# ZMO0022 Cysteine-rich domain-containing protein in Zymomonas mobilis

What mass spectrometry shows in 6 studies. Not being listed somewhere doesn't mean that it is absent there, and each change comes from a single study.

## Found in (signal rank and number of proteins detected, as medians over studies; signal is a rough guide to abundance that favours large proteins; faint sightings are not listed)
- cultured cells; no. 840 of 1500 (6 studies, 390 to 1100)

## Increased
- 0.15 M isobutanol vs untreated minimal medium — Zymomonas mobilis ZM4 cultures grown anaerobically — 1.7-fold (n=4)

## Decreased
- aerobic vs anaerobic growth, rich medium, growth phase — Zymomonas mobilis ZM4 cells grown in rich medium with glucose — 2.6-fold (n=3)
- aerobic vs anaerobic growth, rich medium, stationary phase — Zymomonas mobilis ZM4 cells grown in rich medium with glucose — 3.5-fold (n=3)
- minimal vs rich medium, anaerobic, growth phase — Zymomonas mobilis ZM4 cells grown in minimal medium with glucose vs Zymomonas mobilis ZM4 cells grown in rich medium with glucose — 1.8-fold (n=3)
- minimal vs rich medium, anaerobic, stationary phase — Zymomonas mobilis ZM4 cells grown in minimal medium with glucose vs Zymomonas mobilis ZM4 cells grown in rich medium with glucose — 1.9-fold (n=3)
- 50% hydrolysate vs minimal medium — Zymomonas mobilis ZM4 cultures grown anaerobically — 1.7-fold (n=3)
- 100% hydrolysate vs minimal medium — Zymomonas mobilis ZM4 cultures grown anaerobically — 1.8-fold (n=3)